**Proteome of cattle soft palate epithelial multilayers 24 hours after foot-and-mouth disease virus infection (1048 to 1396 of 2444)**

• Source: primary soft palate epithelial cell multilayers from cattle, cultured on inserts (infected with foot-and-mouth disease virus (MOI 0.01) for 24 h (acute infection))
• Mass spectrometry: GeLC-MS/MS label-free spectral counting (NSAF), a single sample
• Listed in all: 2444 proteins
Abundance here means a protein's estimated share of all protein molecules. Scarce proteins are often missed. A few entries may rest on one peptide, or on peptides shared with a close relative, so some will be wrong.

rank,id,protein,amount (%)
1048,RNPS1,RNA-binding protein with serine-rich domain 1,0.017
1049,ENSBTAP00000002350,lon peptidase 1 mitochondrial - HGNC:9479,0.017
1050,ENSBTAP00000039319,small nuclear ribonucleoprotein polypeptide B2 - HGNC:11155,0.017
1051,PRXL2A,Peroxiredoxin-like 2A,0.017
1052,ENSBTAP00000001452,FK506 binding protein 7 - HGNC:3723,0.017
1053,ENSBTAP00000028671,Aspartyl aminopeptidase - UP Q2HJH1,0.017
1054,ENSBTAP00000028330,small nuclear ribonucleoprotein D3 polypeptide - HGNC:11160,0.017
1055,PABPN1,Polyadenylate-binding protein 2,0.017
1056,ENSBTAP00000027991,KH-type splicing regulatory protein - HGNC:6316,0.017
1057,ENSBTAP00000007982,succinate-CoA ligase alpha subunit - HGNC:11449,0.017
1058,ENSBTAP00000052656,platelet-activating factor acetylhydrolase IB subunit alpha - Refseq NP_777088,0.017
1059,G3BP1,Ras GTPase-activating protein-binding protein 1,0.017
1060,ENSBTAP00000013983,Hsap of 4: mitogen-activated protein kinase kinase 3 - HGNC:6843,0.017
1061,CWC15,Spliceosome-associated protein CWC15 homolog,0.017
1062,ENSBTAP00000050620,Guanine nucleotide-binding protein subunit alpha-11 - UP P38409,0.017
1063,ETHE1,"Persulfide dioxygenase ETHE1, mitochondrial",0.017
1064,ENSBTAP00000036401,Very-long-chain (3R)-3-hydroxyacyl-CoA dehydratase 3 - UP A7YY55,0.017
1065,HDHD2,Haloacid dehalogenase-like hydrolase domain-containing protein 2,0.017
1066,ENSBTAP00000001465,28S ribosomal protein S14 mitochondrial - UP Q6B860,0.017
1067,ENSBTAP00000012512,NADH dehydrogenase [ubiquinone 1 alpha subcomplex subunit 6 - UP Q02366,0.017
1068,PTGR2,Prostaglandin reductase 2,0.017
1069,ENSBTAP00000005346,Tubulin beta-2B chain - UP Q6B856,0.017
1070,ENSBTAP00000015848,translocated promoter region nuclear basket protein - HGNC:12017,0.017
1071,ENSBTAP00000011273,tumor suppressor candidate 1 - HGNC:31010,0.017
1072,ENSBTAP00000000518,NAD(P)H-hydrate epimerase - UP Q6QRN6,0.017
1073,ENSBTAP00000011734,splicing factor 3b subunit 1 - HGNC:10768,0.017
1074,ENSBTAP00000024373,protein phosphatase 2 regulatory subunit Balpha - HGNC:9304,0.017
1075,ENSBTAP00000054847,sorting nexin-9 - Refseq NP_001185955,0.017
1076,ENSBTAP00000013018,Ras-related protein Rab-18 - UP Q0IIG8,0.017
1077,ARGLU1,Arginine and glutamate-rich protein 1,0.017
1078,AIMP2,Aminoacyl tRNA synthase complex-interacting multifunctional protein 2,0.017
1079,PTGES3,Prostaglandin E synthase 3,0.017
1080,ENSBTAP00000013173,no description available,0.017
1081,SSR3,Translocon-associated protein subunit gamma,0.017
1082,ENSBTAP00000018327,DnaJ heat shock protein family (Hsp40) member B2 - HGNC:5228,0.017
1083,ENSBTAP00000017590,golgi reassembly stacking protein 2 - HGNC:17500,0.017
1084,ARG1,Arginase-1,0.017
1085,CNP,"2',3'-cyclic-nucleotide 3'-phosphodiesterase",0.017
1086,BCAP29,B-cell receptor-associated protein 29,0.017
1087,RBM4,RNA-binding protein 4,0.017
1088,SERPINB8,Serpin B8,0.016
1089,ENSBTAP00000018091,peptidyl-prolyl cis-trans isomerase FKBP2 isoform 2 precursor - Refseq NP_001032558,0.016
1090,ENSBTAP00000054917,Hsap of 1: 5'-nucleotidase ecto - HGNC:8021,0.016
1091,ENSBTAP00000001671,transmembrane protein 165 - HGNC:30760,0.016
1092,CAG23917.3,,0.016
1093,ENSBTAP00000005611,ubiquitin associated protein 2 like - HGNC:29877,0.016
1094,ENSBTAP00000021014,Hsap of 1: matrix metallopeptidase 1 - HGNC:7155,0.016
1095,ENSBTAP00000001113,poly(ADP-ribose) polymerase 1 - HGNC:270,0.016
1096,ENSBTAP00000014281,Eukaryotic translation initiation factor 3 subunit L - UP Q3ZCK1,0.016
1097,ENSBTAP00000000581,cytoplasmic dynein 1 light intermediate chain 2 - Refseq NP_001193081,0.016
1098,ENSBTAP00000018818,interleukin enhancer-binding factor 3 - Refseq NP_001193424,0.016
1099,ENSBTAP00000014735,cathepsin C - HGNC:2528,0.016
1100,ENSBTAP00000009128,COP9 signalosome complex subunit 4 - UP Q3SZA0,0.016
1101,ENSBTAP00000024487,methionyl-tRNA synthetase - HGNC:6898,0.016
1102,ENSBTAP00000013077,Tropomyosin alpha-3 chain - UP Q5KR47,0.016
1103,ENSBTAP00000053960,Hsap of 1: signal peptidase complex subunit 1 - HGNC:23401,0.016
1104,ENSBTAP00000051543,armadillo repeat containing X-linked 3 - HGNC:24065,0.016
1105,ENSBTAP00000017002,defective in cullin neddylation 1 domain containing 1 - HGNC:18184,0.016
1106,ENSBTAP00000011834,Developmentally-regulated GTP-binding protein 1 - UP Q3MHP5,0.016
1107,PLA2G15,Lysosomal phospholipase A and acyltransferase,0.016
1108,ENSBTAP00000007465,NADP-dependent malic enzyme - Refseq NP_001138325,0.016
1109,ENSBTAP00000014053,Dynactin subunit 2 - UP Q3ZCF0,0.016
1110,ENSBTAP00000054280,keratin 3 - HGNC:6440,0.016
1111,ENSBTAP00000048297,aldehyde dehydrogenase 7 family member A1 - HGNC:877,0.016
1112,MRPS16,Small ribosomal subunit protein bS16m,0.016
1113,CNRIP1,CB1 cannabinoid receptor-interacting protein 1,0.016
1114,PPIL1,Peptidyl-prolyl cis-trans isomerase-like 1,0.016
1115,ENSBTAP00000054445,PDZ and LIM domain 5 - HGNC:17468,0.016
1116,H3-3A,Histone H3.3,0.016
1117,ENSBTAP00000047865,no description available,0.016
1118,ITGA5,Integrin alpha-5,0.016
1119,ENSBTAP00000009987,axin interactor dorsalization associated - HGNC:25761,0.016
1120,ENSBTAP00000009771,MYB binding protein 1a - HGNC:7546,0.016
1121,ENSBTAP00000056610,NADH dehydrogenase [ubiquinone 1 alpha subcomplex subunit 7 - UP Q05752,0.016
1122,ENSBTAP00000005603,Adipocyte plasma membrane-associated protein - UP Q3T0E5,0.016
1123,ENSBTAP00000002145,no description available,0.016
1124,ENSBTAP00000054844,Hsap of 1: CGG triplet repeat binding protein 1 - HGNC:1888,0.016
1125,ENSBTAP00000027944,related RAS viral (r-ras) oncogene homolog - HGNC:10447,0.016
1126,ENSBTAP00000010257,Hsap of 1: immunoglobulin (CD79A) binding protein 1 - HGNC:5461,0.016
1127,ENSBTAP00000053994,A-kinase anchoring protein 12 - HGNC:370,0.016
1128,ENSBTAP00000022054,heterogeneous nuclear ribonucleoprotein R - HGNC:5047,0.016
1129,COL1A2,Collagen alpha-2(I) chain,0.016
1130,ENSBTAP00000026356,ubiquitin specific peptidase 5 - HGNC:12628,0.016
1131,ENSBTAP00000003195,mitochondrial ribosomal protein L47 - HGNC:16652,0.016
1132,ENSBTAP00000025422,ubiquinol-cytochrome c reductase core protein I - HGNC:12585,0.016
1133,ENSBTAP00000056310,UDP-N-acetylglucosamine pyrophosphorylase 1 like 1 - HGNC:28082,0.016
1134,ENSBTAP00000055370,Bos taurus solute carrier family 25 (mitochondrial carrier adenine nucleotide translocator) member 6,0.016
1135,ENSBTAP00000025042,Hsap of 1: NOP56 ribonucleoprotein - HGNC:15911,0.016
1136,ENSBTAP00000006676,COMM domain containing 2 - HGNC:24993,0.016
1137,ENSBTAP00000024915,DNA damage inducible 1 homolog 2 - HGNC:24578,0.015
1138,ENSBTAP00000029052,chromosome 12 open reading frame 43 - HGNC:25719,0.015
1139,ENSBTAP00000012030,aldehyde dehydrogenase 1 family member A3 - HGNC:409,0.015
1140,ENSBTAP00000015703,aldehyde dehydrogenase 18 family member A1 - HGNC:9722,0.015
1141,ENSBTAP00000005398,coproporphyrinogen oxidase - HGNC:2321,0.015
1142,ENSBTAP00000008607,GABA type A receptor associated protein like 2 - HGNC:13291,0.015
1143,ENSBTAP00000049511,Hsap of 1: mitochondrial carrier 1 - HGNC:17586,0.015
1144,ENSBTAP00000015719,,0.015
1145,ENSBTAP00000006586,UDP-glucose 4-epimerase - UP Q3T105,0.015
1146,ENSBTAP00000018623,charged multivesicular body protein 6 - HGNC:25675,0.015
1147,ENSBTAP00000024225,Hsap of 1: WD repeat domain 82 - HGNC:28826,0.015
1148,ENSBTAP00000033800,Chromatin target of PRMT1 protein - UP Q3SYW9,0.015
1149,ENSBTAP00000022580,phosphate cytidylyltransferase 1 choline alpha - HGNC:8754,0.015
1150,ENSBTAP00000005971,Hsap of 1: tripartite motif containing 5 - HGNC:16276,0.015
1151,ENSBTAP00000008424,transcription intermediary factor 1-beta - Refseq NP_001193738,0.015
1152,ENSBTAP00000016712,10 kDa heat shock protein mitochondrial - UP P61603,0.015
1153,ENSBTAP00000049139,no description available,0.015
1154,RAD23B,UV excision repair protein RAD23 homolog B,0.015
1155,ATP6V1F,V-type proton ATPase subunit F,0.015
1156,VASP,Vasodilator-stimulated phosphoprotein,0.015
1157,ENSBTAP00000004635,Hemopexin - UP Q3SZV7,0.015
1158,ENSBTAP00000015332,Maspardin - UP Q8MJJ1,0.015
1159,S100A16,Protein S100-A16,0.015
1160,ENSBTAP00000023441,glutamine--fructose-6-phosphate transaminase 1 - HGNC:4241,0.015
1161,ENSBTAP00000017332,ubiquitin-conjugating enzyme E2 L3 - Refseq NP_001071562,0.015
1162,ENSBTAP00000041467,Rho GTPase activating protein 1 - HGNC:673,0.015
1163,RAB8A,Ras-related protein Rab-8A,0.015
1164,ENSBTAP00000054152,no description available,0.015
1165,ENSBTAP00000002852,NADH dehydrogenase [ubiquinone iron-sulfur protein 2 mitochondrial - UP P17694,0.015
1166,ENSBTAP00000056612,mitochondrial ribosomal protein S22 - HGNC:14508,0.015
1167,SEH1L,Nucleoporin SEH1,0.015
1168,S100A14,Protein S100-A14,0.015
1169,ENSBTAP00000027250,Electron transfer flavoprotein subunit beta - UP Q2TBV3,0.015
1170,ENSBTAP00000026449,protein phosphatase 2 scaffold subunit Aalpha - HGNC:9302,0.015
1171,ENSBTAP00000007112,1 2-dihydroxy-3-keto-5-methylthiopentene dioxygenase - UP Q3ZBL1,0.015
1172,ENSBTAP00000018382,desmoglein 1 - HGNC:3048,0.015
1173,ENSBTAP00000019445,drebrin 1 - HGNC:2695,0.015
1174,ENSBTAP00000018032,tumor susceptibility 101 - HGNC:15971,0.015
1175,ENSBTAP00000020809,Stress-induced-phosphoprotein 1 - UP Q3ZBZ8,0.015
1176,ENSBTAP00000014324,Hsap of 1: nudix hydrolase 4 - HGNC:8051,0.015
1177,SULT1B1,Sulfotransferase 1B1,0.015
1178,CST3,Cystatin-C,0.015
1179,ENSBTAP00000042444,High mobility group nucleosome-binding domain-containing protein 4 - UP Q2YDK4,0.015
1180,ENSBTAP00000021393,ER membrane protein complex subunit 8 - HGNC:7864,0.015
1181,ENSBTAP00000025704,exo/endonuclease G - HGNC:3347,0.015
1182,ENSBTAP00000048430,septin-10 - Refseq NP_001039641,0.015
1183,ENSBTAP00000036557,golgi phosphoprotein 3 - HGNC:15452,0.015
1184,ENSBTAP00000028950,ADP-ribosylhydrolase like 2 - HGNC:21304,0.015
1185,ENSBTAP00000052219,sorcin - HGNC:11292,0.015
1186,ENSBTAP00000020889,Regulator of microtubule dynamics protein 1 - UP Q32KL4,0.015
1187,ENSBTAP00000025657,matrix metallopeptidase 2 - HGNC:7166,0.015
1188,CTSB,Cathepsin B,0.015
1189,ENSBTAP00000019338,family with sequence similarity 129 member A - HGNC:16784,0.015
1190,ENSBTAP00000005782,Isovaleryl-CoA dehydrogenase mitochondrial - UP Q3SZI8,0.014
1191,ILK,Scaffold protein ILK,0.014
1192,ENSBTAP00000024465,DnaJ heat shock protein family (Hsp40) member C8 - HGNC:15470,0.014
1193,ENSBTAP00000019702,Enolase-phosphatase E1 - UP Q0VD27,0.014
1194,ENSBTAP00000006445,keratin 15 - HGNC:6421,0.014
1195,ENSBTAP00000056469,gremlin 1 DAN family BMP antagonist - HGNC:2001,0.014
1196,ENSBTAP00000054845,N-acylglucosamine 2-epimerase - Refseq NP_001039688,0.014
1197,ACAD8,"Isobutyryl-CoA dehydrogenase, mitochondrial",0.014
1198,OARD1,ADP-ribose glycohydrolase OARD1,0.014
1199,ENSBTAP00000006858,COP9 signalosome complex subunit 7b - UP Q2KI56,0.014
1200,ENSBTAP00000007194,cell cycle and apoptosis regulator 2 - HGNC:23360,0.014
1201,LUM,Lumican,0.014
1202,NHP2,H/ACA ribonucleoprotein complex subunit 2,0.014
1203,ENSBTAP00000022060,ribosome production factor 2 homolog - HGNC:20870,0.014
1204,ENSBTAP00000024329,Glutathione peroxidase 7 - UP A6QLY2,0.014
1205,ENSBTAP00000009896,adenosine deaminase RNA specific - HGNC:225,0.014
1206,ENSBTAP00000008902,leucyl-tRNA synthetase - HGNC:6512,0.014
1207,ENSBTAP00000005311,3'(2') 5'-bisphosphate nucleotidase 1 - UP Q3ZCK3,0.014
1208,P4HA1,Prolyl 4-hydroxylase subunit alpha-1,0.014
1209,ENSBTAP00000011240,serine and arginine rich splicing factor 6 - HGNC:10788,0.014
1210,NDUFB5,"NADH dehydrogenase [ubiquinone] 1 beta subcomplex subunit 5, mitochondrial",0.014
1211,COPS3,COP9 signalosome complex subunit 3,0.014
1212,ARL6IP5,PRA1 family protein 3,0.014
1213,ENSBTAP00000001393,low density lipoprotein receptor adaptor protein 1 - HGNC:18640,0.014
1214,ENSBTAP00000015238,ATP-dependent (S)-NAD(P)H-hydrate dehydratase - UP E1BNQ4,0.014
1215,PRKAR1A,cAMP-dependent protein kinase type I-alpha regulatory subunit,0.014
1216,ENSBTAP00000054999,2-aminoethanethiol dioxygenase - HGNC:23506,0.014
1217,ENSBTAP00000042663,peptidase D - HGNC:8840,0.014
1218,ENSBTAP00000045458,desmoglein 4 - HGNC:21307,0.014
1219,ENSBTAP00000008198,chromobox 5 - HGNC:1555,0.014
1220,ENSBTAP00000011684,Nuclear cap-binding protein subunit 2 - UP Q3ZBJ1,0.014
1221,GOT1,"Aspartate aminotransferase, cytoplasmic",0.014
1222,ENSBTAP00000000074,Stromal cell-derived factor 2-like protein 1 - UP Q3T083,0.014
1223,ENSBTAP00000012002,eukaryotic translation initiation factor 2A - HGNC:3254,0.014
1224,ENSBTAP00000040053,sorting nexin 18 - HGNC:19245,0.014
1225,CNOT7,CCR4-NOT transcription complex subunit 7,0.014
1226,RABL3,Rab-like protein 3,0.014
1227,NDUFB4,NADH dehydrogenase [ubiquinone] 1 beta subcomplex subunit 4,0.014
1228,ENSBTAP00000019650,NudC domain containing 2 - HGNC:30535,0.014
1229,ENSBTAP00000001576,adaptor related protein complex 1 beta 1 subunit - HGNC:554,0.014
1230,ENSBTAP00000002604,no description available,0.014
1231,ENSBTAP00000026038,mitochondrial ribosomal protein L39 - HGNC:14027,0.014
1232,ENSBTAP00000035640,churchill domain containing 1 - HGNC:20099,0.014
1233,SARS1,"Serine--tRNA ligase, cytoplasmic",0.014
1234,STX5,Syntaxin-5,0.014
1235,POLR2C,DNA-directed RNA polymerase II subunit RPB3,0.014
1236,ENSBTAP00000003732,decapping enzyme scavenger - HGNC:29812,0.014
1237,CHP1,Calcineurin B homologous protein 1,0.014
1238,ENSBTAP00000001897,steroid receptor RNA activator 1 - HGNC:11281,0.014
1239,ENSBTAP00000052924,Hsap of 4: ubiquitin specific peptidase 18 - HGNC:12616,0.014
1240,MRPL46,Large ribosomal subunit protein mL46,0.014
1241,ENSBTAP00000004526,chromosome 1 open reading frame 123 - HGNC:26059,0.014
1242,ENSBTAP00000022372,small nuclear ribonucleoprotein U5 subunit 40 - HGNC:30857,0.014
1243,ENSBTAP00000022718,cytochrome p450 oxidoreductase - HGNC:9208,0.014
1244,MT-CO2,Cytochrome c oxidase subunit 2,0.014
1245,PPP3CA,Protein phosphatase 3 catalytic subunit alpha,0.014
1246,ENSBTAP00000011751,far upstream element-binding protein 1 - Refseq NP_001070314,0.014
1247,ENSBTAP00000012807,Hsap of 16: keratin 34 - HGNC:6452,0.014
1248,ENSBTAP00000027262,syntaxin 6 - HGNC:11441,0.014
1249,ENSBTAP00000025659,Hsap of 1: asparaginyl-tRNA synthetase - HGNC:7643,0.014
1250,ENSBTAP00000018329,Glypican-1 Secreted glypican-1 - UP G3X745,0.014
1251,BORCS5,BLOC-1-related complex subunit 5,0.014
1252,ENSBTAP00000054495,succinate dehydrogenase - Refseq NP_776603,0.013
1253,ENSBTAP00000008447,ATP synthase F(0) complex subunit B1 mitochondrial - UP P13619,0.013
1254,ENSBTAP00000017477,N(alpha)-acetyltransferase 11 NatA catalytic subunit - HGNC:28125,0.013
1255,ENSBTAP00000017069,family with sequence similarity 129 member B - HGNC:25282,0.013
1256,ENSBTAP00000004245,NADH:ubiquinone oxidoreductase subunit A10 - HGNC:7684,0.013
1257,ENSBTAP00000009992,GTP-binding protein GEM isoform 1 - Refseq NP_001077201,0.013
1258,ENSBTAP00000014581,Hsap of 1: mortality factor 4 like 1 - HGNC:16989,0.013
1259,ENSBTAP00000039940,NAD(P)H quinone dehydrogenase 2 - HGNC:7856,0.013
1260,ENSBTAP00000056456,G protein subunit alpha 13 - HGNC:4381,0.013
1261,ENSBTAP00000046157,N(G) N(G)-dimethylarginine dimethylaminohydrolase 1 - UP P56965,0.013
1262,ENSBTAP00000024391,Tetranectin - UP Q2KIS7,0.013
1263,MRPS10,Small ribosomal subunit protein uS10m,0.013
1264,ENSBTAP00000012704,methylenetetrahydrofolate dehydrogenase cyclohydrolase and formyltetrahydrofolate synthetase 1 - HGN,0.013
1265,ENSBTAP00000024007,phosphatidylinositol-5-phosphate 4-kinase type 2 alpha - HGNC:8997,0.013
1266,ENSBTAP00000038736,Protein archease - UP Q2YDE7,0.013
1267,ENSBTAP00000044292,heme oxygenase 2 - HGNC:5014,0.013
1268,FKBP10,Peptidyl-prolyl cis-trans isomerase FKBP10,0.013
1269,ENSBTAP00000015648,iron-sulfur cluster scaffold homolog (E. coli)-like - Refseq NP_001230245,0.013
1270,WDFY1,WD repeat and FYVE domain-containing protein 1,0.013
1271,MTARC2,Mitochondrial amidoxime reducing component 2,0.013
1272,ENSBTAP00000002867,Glutamine--fructose-6-phosphate aminotransferase [isomerizing 2 - UP Q08DQ2,0.013
1273,RDH14,Retinol dehydrogenase 14,0.013
1274,ENSBTAP00000003331,RNA polymerase II subunit A C-terminal domain phosphatase SSU72 - Refseq NP_001069817,0.013
1275,RPS5,Small ribosomal subunit protein uS7,0.013
1276,LSM3,U6 snRNA-associated Sm-like protein LSm3,0.013
1277,ENSBTAP00000028680,calcium modulating ligand - HGNC:1471,0.013
1278,ENSBTAP00000004334,HD domain-containing protein 2 - UP Q0P565,0.013
1279,ARSA,Arylsulfatase A,0.013
1280,ENSBTAP00000007404,valyl-tRNA synthetase - HGNC:12651,0.013
1281,ENSBTAP00000040820,no description available,0.013
1282,ENSBTAP00000025996,glucose-6-phosphate 1-dehydrogenase - Refseq NP_001231064,0.013
1283,DNAJA2,DnaJ homolog subfamily A member 2,0.013
1284,PPP1R7,Protein phosphatase 1 regulatory subunit 7,0.013
1285,ENSBTAP00000042747,no description available,0.013
1286,ENSBTAP00000014509,Trafficking protein particle complex subunit 2 - UP Q3T0F2,0.013
1287,TOMM22,Mitochondrial import receptor subunit TOM22 homolog,0.013
1288,ENSBTAP00000008492,chromosome 9 open reading frame 64 - HGNC:28144,0.013
1289,ENSBTAP00000008933,EH domain containing 4 - HGNC:3245,0.013
1290,ENSBTAP00000008019,26S proteasome non-ATPase regulatory subunit 4 - UP Q58DA0,0.013
1291,ENSBTAP00000051651,cadherin-13 precursor - Refseq NP_001030354,0.013
1292,ENSBTAP00000019699,heterogeneous nuclear ribonucleoprotein D like - HGNC:5037,0.013
1293,ENSBTAP00000040892,3-mercaptopyruvate sulfurtransferase isoform 1 - Refseq NP_001029463,0.013
1294,ENSBTAP00000032150,eukaryotic translation initiation factor 4 gamma 1 - HGNC:3296,0.013
1295,ENSBTAP00000025128,Protein disulfide-isomerase A5 - UP Q2KIL5,0.013
1296,ENSBTAP00000000950,N-myc downstream regulated 1 - HGNC:7679,0.013
1297,ENSBTAP00000006599,lysocardiolipin acyltransferase 1 - HGNC:26756,0.013
1298,ENSBTAP00000016865,glutathione S-transferase Mu 3 - Refseq NP_001040025,0.013
1299,ENSBTAP00000045648,interferon induced protein 44 - HGNC:16938,0.013
1300,ENSBTAP00000032002,regulator of chromosome condensation 1 - HGNC:1913,0.013
1301,EIF3C,Eukaryotic translation initiation factor 3 subunit C,0.013
1302,ENSBTAP00000006525,Golgi SNAP receptor complex member 1 - Refseq NP_001033614,0.013
1303,ENSBTAP00000017629,exportin 1 - HGNC:12825,0.013
1304,ENSBTAP00000009296,retinoic acid induced 14 - HGNC:14873,0.013
1305,ENSBTAP00000010242,3-hydroxyisobutyryl-CoA hydrolase - HGNC:4908,0.013
1306,TES,Testin,0.013
1307,ENSBTAP00000012110,tumor suppressor candidate 3 - HGNC:30242,0.013
1308,ENSBTAP00000007039,BAG family molecular chaperone regulator 2 - UP Q3ZBG5,0.013
1309,ENSBTAP00000002609,sorting nexin 1 - HGNC:11172,0.013
1310,ENSBTAP00000016620,xanthine dehydrogenase - HGNC:12805,0.013
1311,SLC25A24,Mitochondrial adenyl nucleotide antiporter SLC25A24,0.013
1312,ENSBTAP00000018863,Bos taurus catenin (cadherin-associated protein) alpha 1 102kDa (CTNNA1) mRNA. - RefSeq mRNA NM_0010,0.013
1313,ENSBTAP00000025728,G protein pathway suppressor 1 - HGNC:4549,0.012
1314,ENSBTAP00000014028,OCIA domain containing 1 - HGNC:16074,0.012
1315,ENSBTAP00000054939,p21 (RAC1) activated kinase 2 - HGNC:8591,0.012
1316,NDUFS4,"NADH dehydrogenase [ubiquinone] iron-sulfur protein 4, mitochondrial",0.012
1317,ENSBTAP00000007758,Histone-binding protein RBBP4 - UP Q3MHL3,0.012
1318,ENSBTAP00000014273,cysteinyl-tRNA synthetase - HGNC:1493,0.012
1319,PRKACA,cAMP-dependent protein kinase catalytic subunit alpha,0.012
1320,CTSZ,Cathepsin Z,0.012
1321,EIF3B,Eukaryotic translation initiation factor 3 subunit B,0.012
1322,RSL1D1,Ribosomal L1 domain-containing protein 1,0.012
1323,ENSBTAP00000012570,ATPase plasma membrane Ca2+ transporting 1 - HGNC:814,0.012
1324,ENSBTAP00000007254,NOP58 ribonucleoprotein - HGNC:29926,0.012
1325,ENSBTAP00000042029,Hsap of 1: vascular cell adhesion molecule 1 - HGNC:12663,0.012
1326,ENSBTAP00000003719,ribose 5-phosphate isomerase A - HGNC:10297,0.012
1327,ENSBTAP00000004499,transcription elongation factor A protein 1 - Refseq NP_001039390,0.012
1328,ENSBTAP00000038128,caspase 8 - HGNC:1509,0.012
1329,ENSBTAP00000007693,vesicle trafficking 1 - HGNC:20954,0.012
1330,ENSBTAP00000013690,sulfide:quinone oxidoreductase mitochondrial - Refseq NP_001035601,0.012
1331,NIF3L1,NIF3-like protein 1,0.012
1332,ENSBTAP00000014212,Nucleolar protein 16 - UP Q5E996,0.012
1333,ENSBTAP00000038059,Serine hydroxymethyltransferase mitochondrial - UP Q3SZ20,0.012
1334,ENSBTAP00000021893,tankyrase 1 binding protein 1 - HGNC:19081,0.012
1335,ENSBTAP00000023996,lanC-like protein 2 - Refseq NP_001095726,0.012
1336,ENSBTAP00000010507,coronin 1C - HGNC:2254,0.012
1337,CMAS,N-acylneuraminate cytidylyltransferase,0.012
1338,ENSBTAP00000015403,GDP-mannose pyrophosphorylase B - HGNC:22932,0.012
1339,ENSBTAP00000013522,dehydrogenase/reductase 1 - HGNC:16445,0.012
1340,ENSBTAP00000006800,Gamma-soluble NSF attachment protein - UP P81127,0.012
1341,ENSBTAP00000009097,ornithine aminotransferase - HGNC:8091,0.012
1342,NNT,"NAD(P) transhydrogenase, mitochondrial",0.012
1343,ENSBTAP00000012519,transforming growth factor-beta-induced protein ig-h3 precursor - Refseq NP_001192331,0.012
1344,ERP44,Endoplasmic reticulum resident protein 44,0.012
1345,ENSBTAP00000029889,nucleosome assembly protein 1 like 4 - HGNC:7640,0.012
1346,ENSBTAP00000054641,Hsap of 1: RAB27A member RAS oncogene family - HGNC:9766,0.012
1347,ENSBTAP00000049263,VPS28 ESCRT-I subunit - HGNC:18178,0.012
1348,ENSBTAP00000029336,carnitine O-palmitoyltransferase 1 liver isoform - Refseq NP_001291918,0.012
1349,ENSBTAP00000014015,signal recognition particle 72 - HGNC:11303,0.012
1350,ENSBTAP00000052927,RAP2B member of RAS oncogene family - HGNC:9862,0.012
1351,RAP2C,Ras-related protein Rap-2c,0.012
1352,ENSBTAP00000041643,endophilin-B1 - Refseq NP_001071461,0.012
1353,PNPO,Pyridoxine-5'-phosphate oxidase,0.012
1354,ENSBTAP00000025365,epithelial stromal interaction 1 - HGNC:16465,0.012
1355,ENSBTAP00000027214,SPT16 homolog facilitates chromatin remodeling subunit - HGNC:11465,0.012
1356,ENSBTAP00000040759,purine rich element binding protein A - HGNC:9701,0.012
1357,ENSBTAP00000008298,mitochondrial 10-formyltetrahydrofolate dehydrogenase - Refseq NP_001178320,0.012
1358,ENSBTAP00000024621,Polyglutamine-binding protein 1 - UP Q2HJC9,0.012
1359,ENSBTAP00000003935,NME/NM23 nucleoside diphosphate kinase 6 - HGNC:20567,0.012
1360,ENSBTAP00000009957,thioredoxin related transmembrane protein 3 - HGNC:24718,0.012
1361,ENSBTAP00000007021,eukaryotic translation initiation factor 3 subunit M - HGNC:24460,0.012
1362,ENSBTAP00000010103,dihydrofolate reductase - Refseq NP_001071351,0.012
1363,ENSBTAP00000053578,importin 5 - HGNC:6402,0.012
1364,MRPS35,Small ribosomal subunit protein mS35,0.012
1365,ENSBTAP00000004165,RAB33B member RAS oncogene family - HGNC:16075,0.012
1366,ENSBTAP00000008894,succinate-CoA ligase ADP-forming beta subunit - HGNC:11448,0.012
1367,AP2B1,AP-2 complex subunit beta,0.012
1368,ENSBTAP00000023325,Drebrin-like protein - UP A6H7G2,0.012
1369,ENSBTAP00000022579,FUN14 domain-containing protein 2 - UP Q8MJN0,0.011
1370,ENSBTAP00000023110,prolyl 3-hydroxylase 1 - HGNC:19316,0.011
1371,ENSBTAP00000015297,Hsap of 9: pyrin and HIN domain family member 1 - HGNC:28894,0.011
1372,ENSBTAP00000011906,AP-3 complex subunit delta-1 - UP Q865S1,0.011
1373,ENSBTAP00000041167,extended synaptotagmin 2 - HGNC:22211,0.011
1374,ENSBTAP00000000453,ras homolog family member G - HGNC:672,0.011
1375,ENSBTAP00000002491,RNA-binding protein 39 - Refseq NP_001193433,0.011
1376,ENSBTAP00000050169,STARD3 N-terminal like - HGNC:19169,0.011
1377,ENSBTAP00000056460,family with sequence similarity 98 member B - HGNC:26773,0.011
1378,ENSBTAP00000043577,pre-mRNA processing factor 8 - HGNC:17340,0.011
1379,ENSBTAP00000009379,alpha-endosulfine isoform 2 - Refseq NP_001300934,0.011
1380,ENSBTAP00000056466,no description available,0.011
1381,ENSBTAP00000050572,acyl-CoA synthetase long-chain family member 4 - HGNC:3571,0.011
1382,PLPBP,Pyridoxal phosphate homeostasis protein,0.011
1383,GCLM,Glutamate--cysteine ligase regulatory subunit,0.011
1384,ENSBTAP00000053228,zinc metallopeptidase STE24 - HGNC:12877,0.011
1385,ENSBTAP00000024514,DEAD-box helicase 5 - HGNC:2746,0.011
1386,NDUFS1,"NADH-ubiquinone oxidoreductase 75 kDa subunit, mitochondrial",0.011
1387,ETF1,Eukaryotic peptide chain release factor subunit 1,0.011
1388,ENSBTAP00000010168,protein MEMO1 - Refseq NP_001069863,0.011
1389,ENSBTAP00000044492,charged multivesicular body protein 1A - HGNC:8740,0.011
1390,ENSBTAP00000018010,galectin 8 - HGNC:6569,0.011
1391,ENSBTAP00000043816,acyl-coenzyme A thioesterase THEM4 - Refseq NP_001073837,0.011
1392,ENSBTAP00000043461,ATPase H+ transporting V0 subunit a1 - HGNC:865,0.011
1393,ENSBTAP00000045293,mitogen-activated protein kinase kinase 1 - HGNC:6840,0.011
1394,ENSBTAP00000036781,cell adhesion molecule 1 - HGNC:5951,0.011
1395,ENSBTAP00000009709,ER membrane protein complex subunit 7 - HGNC:24301,0.011
1396,ENSBTAP00000023117,GCN1 eIF2 alpha kinase activator homolog - HGNC:4199,0.011